Hal Histidine ammonia-lyase in Mus musculus

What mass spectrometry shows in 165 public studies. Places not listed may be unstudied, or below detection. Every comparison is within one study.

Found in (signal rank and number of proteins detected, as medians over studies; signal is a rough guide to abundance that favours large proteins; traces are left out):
* ear dermis: rank 84 of 2000 (1 study)
* back skin: rank 250 of 3600 (1 study)
* liver: rank 290 of 4400 (98 studies, middle half 170 to 480)
* forepaw: rank 270 of 3500 (1 study)
* back skin dermis: rank 240 of 1900 (1 study)
* paw skin: rank 450 of 6900 (2 studies, 380 to 520)
* peritoneal macrophages: rank 530 of 6800 (1 study)
* skeletal muscle endothelial cells: rank 210 of 810 (1 study)
* skin: rank 400 of 2600 (4 studies, 310 to 540)
* heart endothelial cells: rank 280 of 820 (1 study)
* primary hepatocytes: rank 780 of 4900 (2 studies, 350 to 1200)
* peritoneal exudate cells: rank 840 of 4700 (1 study)
* rectus femoris muscle: rank 790 of 2700 (1 study)
* hepatocytes: rank 1100 of 5300 (4 studies, 250 to 1900)
* tear fluid: rank 600 of 1300 (2 studies, 290 to 910)
* fetal liver HSPCs: rank 1100 of 3800 (1 study)
* pancreatic ductal adenocarcinoma xenograft (Homo sapiens with Mus musculus): rank 960 of 2800 (1 study)
* lung endothelial cells: rank 570 of 900 (1 study)
* blood plasma: rank 630 of 1100 (1 study)
* skeletal muscle fibers: rank 850 of 1800 (1 study)
* mammary xenograft tumor (Homo sapiens with Mus musculus): rank 2000 of 8100 (1 study)
* peritoneal mast cells: rank 1500 of 4700 (1 study)
* tail tendon: rank 1100 of 2300 (1 study)
* cecal submucosal edema: rank 1000 of 2100 (1 study)
* B cells: rank 1400 of 3400 (1 study)
* soleus muscle: rank 1600 of 3800 (2 studies, 1100 to 2100)
* T cells: rank 1700 of 4000 (1 study)
* colon (Mus musculus with Citrobacter rodentium): rank 1900 of 4700 (1 study)
* gonadal adipose tissue: rank 2200 of 6400 (1 study)
* blood myeloid cells: rank 2400 of 6000 (1 study)
* astrocytes: rank 2400 of 6100 (1 study)
* subcutaneous adipose tissue: rank 2900 of 8700 (1 study)
* skeletal muscle: rank 1600 of 2400 (3 studies, 1200 to 2000)
* saliva: rank 1800 of 2700 (1 study)
* subcutaneous white adipose tissue: rank 2900 of 7100 (2 studies, 940 to 4900)
* heart: rank 2800 of 6500 (3 studies, 2500 to 3100)
* morula: rank 2300 of 4300 (2 studies, 860 to 3700)
* oocytes and preimplantation embryos: rank 1800 of 2600 (1 study)
* visceral adipose tissue: rank 3400 of 8700 (1 study)
* liver sinusoidal endothelial cells: rank 3000 of 6500 (1 study)
* oocytes: rank 2400 of 3600 (3 studies, 770 to 2400)
* bloodstream-form parasites (Trypanosoma brucei brucei with Mus musculus): rank 3300 of 5300 (1 study)
* epididymal white adipose tissue: rank 3600 of 6200 (3 studies, 1300 to 3700)
* bone marrow inflammatory monocytes: rank 4000 of 6700 (1 study)
* bone marrow: rank 3900 of 6200 (1 study)
* primary neurons: rank 4800 of 9200 (1 study)
* brown adipose tissue: rank 4200 of 6300 (2 studies, 3200 to 5200)
* BV-2 cells: rank 4900 of 8100 (1 study)
* microglia: rank 5000 of 7400 (3 studies, 1100 to 6400)
* thoracic aorta: rank 5500 of 7900 (1 study)
* spinal cord macrophages: rank 5700 of 8400 (1 study)

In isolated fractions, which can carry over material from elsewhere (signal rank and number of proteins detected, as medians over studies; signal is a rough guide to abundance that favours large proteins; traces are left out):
* primary hepatocytes, culture medium: rank 59 of 2900 (1 study)
* liver, cytoplasm: rank 130 of 6600 (1 study)
* liver, post-nuclear supernatant: rank 160 of 3800 (1 study)
* liver, extracellular vesicles: rank 96 of 1400 (1 study)
* hepatocytes, culture medium: rank 220 of 1400 (1 study)
* liver, membranes: rank 410 of 3500 (1 study)
* liver, nuclear extract: rank 660 of 6500 (1 study)
* primary hepatocytes, insoluble fraction: rank 510 of 2200 (1 study)
* striatum synaptosomes, synaptosomes: rank 730 of 2500 (1 study)
* liver, mitochondria: rank 810 of 2700 (1 study)
* kidney, nuclear extract: rank 1400 of 7200 (1 study)
* bone marrow, cytoplasm: rank 2000 of 7300 (1 study)

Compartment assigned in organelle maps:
* cytoplasm: liver

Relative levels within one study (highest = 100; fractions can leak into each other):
* liver 100, brain 7, kidney 6
* liver 100, brain 12, kidney 7
* liver 100, subcutaneous white adipose tissue 68, skeletal muscle 22, gonadal adipose tissue 19, down to large intestine 6
* paw skin 100

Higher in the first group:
* epididymal visceral white adipose tissue of mice; 8 weeks high-fat diet vs 8 weeks regular chow: 4.2× (n=5)
* epididymal visceral white adipose tissue of mice; 4 weeks high-fat diet then 4 weeks chow vs 8 weeks regular chow: 4.9× (n=5)
* liver of male C57BL/6 mice; NPLC0393 vs no NPLC0393, both with CCl4: 1.4× (n=3)
* liver of C57BL/6J mice; 4 weeks vs 1 week of age: 8.8× (n=10)
* cytoplasmic fraction of livers from 3-month-old C57BL/6 mice; p62 T352A knock-in vs p62 wild type, both with hepatocyte Atg7 knockout: 4.2×
* liver of mice; long-acting glucagon analogue vs vehicle, chow diet: 1.6× (n=4)
* testis of 11-month-old male mice; human aromatase overexpression (AROM+) vs wild type: quantified only in AROM+ (n=3)

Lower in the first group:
* secreted proteins in concentrated culture supernatant of mouse 9091 pancreatic cancer cells; trametinib plus nintedanib (3 days) vs untreated: 3.2× (n=3)
* secreted proteins in concentrated culture supernatant of mouse 9091 pancreatic cancer cells; trametinib plus nintedanib (7 days) vs untreated: 4.8× (n=3)
* immortalized adult-derived mouse microglial (IMG) cells; LPS (24 h) vs untreated, in Kdm5b knockout cells: 2.8× (n=3)
* mitochondria isolated from liver of adult C3H/HeJ mice; DEN-induced tumor vs saline-treated liver: 2.4× (n=8)
* mitochondria isolated from liver of adult C3H/HeJ mice; DEN-induced tumor vs nontumor tissue of DEN-treated mice: 2× (n=9)
* livers of 5-week-old HyD-LIR flox/flox mice; hepatocyte-specific HyD-LIR-Venus expression (Alb-Cre) vs HyD-LIR flox/flox control without Cre: 9.6×
* liver of C57BL/6N-background mice; Apc/Smad4 intestinal cancer cachexia vs wild-type littermates, females: 1.5× (n=2)
* liver of C57BL/6N-background mice; Apc/Smad4 intestinal cancer cachexia vs wild-type littermates, males: 1.6× (n=2)
* liver of mice; CDAHFD vs regular chow: 1.7× (n=6)
* liver of male C57BL/6 mice; CCl4 vs olive oil control: 1.5× (n=3)
* liver of mice; HPRT1 DsiRNA lipid nanoparticles vs no lipid nanoparticles, wild type: 1.7× (n=3)
* liver of adult male C57BL/6J mice; high-fat diet vs normal chow diet: 1.9× (n=2)
* liver of mice; advanced NASH (fibrotic) vs normal: 3.8× (n=8)
* liver of aged male C57BL/6J mice; polypharmacy vs untreated control: 2.1× (n=8)
* liver of mice; liver-specific Lonp1 knockout vs wild type: 3.4× (n=3)
* cytoplasmic fraction of livers from 3-month-old C57BL/6 mice; hepatocyte-specific Atg7 knockout vs control: 6.8×
* cytoplasmic fraction of livers from 3-month-old C57BL/6 mice; hepatocyte Atg7 knockout with p62 S351A vs control: 4×
* liver of adult male mice; fast food-mimicking diet vs low-fat diet, both at 22 °C for 24 weeks: 1.7× (n=6)
* back skin of adult mice; imiquimod with vehicle gel vs vehicle gel only: 1.5× (n=6)

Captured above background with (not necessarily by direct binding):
* BiCAP GFP-trap pull-downs of FAM134B1-Venus fragment complexes from C2C12 myotubes; doxycycline-induced V2 complementation vs no doxycycline: 2.9× (n=4)
* BiCAP GFP-trap pull-downs of FAM134B1-Venus fragment complexes from C2C12 myotubes; FAM134B1/FAM134B2 complex pull-down vs uninduced control: 3.4× (n=4)

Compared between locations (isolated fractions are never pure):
* Mus musculus; cTECs vs mTECs: 1.6× lower (n=3)
* Mus musculus; kidney vs brain: 1.7× lower (n=2)
* Mus musculus nuclear extract; kidney vs liver, ZT10: quantified only in Liver ZT10 (n=3)
* hepatocytes sorted by CD73 and E-cadherin from mouse liver; lobule layer 8 vs lobule layer 1: 11000× higher (n=5)
* Mus musculus; liver vs brain: 15× higher (n=2)
* Mus musculus; liver vs brain: 8.1× higher (n=2)
* Mus musculus membranes; lung vs liver: quantified only in Liver untreated (n=3)
* Mus musculus nuclear extract; lung vs liver, ZT7: quantified only in Liver ZT7 (n=3)
* Mus musculus; sorted mast cells vs total peritoneal exudate cells: 2.1× lower (n=6)

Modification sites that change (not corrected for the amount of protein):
* S635 phosphorylation (P35492): quiescent primary lung fibroblasts from mice, grown to confluence in culture; 450 mOsm/l medium vs 350 mOsm/l control, both at 37 °C: 1.6× higher (n=2)
* S648 phosphorylation (P35492): liver of adult male fasted mice with inducible hepatocyte-specific Lkb1 deletion or Cre-negative Lkb1 flox littermate controls; hepatocyte Lkb1 knockout vs wild type, fasted: 12× lower (n=4)
* S648 phosphorylation (P35492): liver of mice; long-acting glucagon analogue vs vehicle, chow diet: 6.3× higher (n=4)
* S648 phosphorylation (P35492): liver of mice; long-acting glucagon analogue vs vehicle, wild type on high-fat diet: 5× higher (n=4)